## DG 44:8

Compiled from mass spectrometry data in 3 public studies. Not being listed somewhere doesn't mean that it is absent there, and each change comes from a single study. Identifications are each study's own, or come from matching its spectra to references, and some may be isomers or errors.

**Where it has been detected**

- temporal cortex (Brodmann area 38) (Homo sapiens)	1 study
- epididymal adipose tissue (Mus musculus)	1 study
- blood serum (Mus musculus)	1 study

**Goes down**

- TgLC vs TgL mice after tamoxifen, both fasted, in serum of adult mice: 2.2× (n=4)